tef1a1, translation elongation factor aEF-1 alpha / peptide chain release factor aRF-3, Haloferax volcanii

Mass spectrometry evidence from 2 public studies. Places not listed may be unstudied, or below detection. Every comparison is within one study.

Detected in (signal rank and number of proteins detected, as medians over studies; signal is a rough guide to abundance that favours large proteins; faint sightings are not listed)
cultured cells  no. 1 of 2200 (1 study)

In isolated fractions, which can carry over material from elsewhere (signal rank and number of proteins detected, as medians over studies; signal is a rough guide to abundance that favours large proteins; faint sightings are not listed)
cultured cells, soluble fraction  no. 3 of 2200 (1 study)
cultured cells, membranes  no. 37 of 2200 (1 study)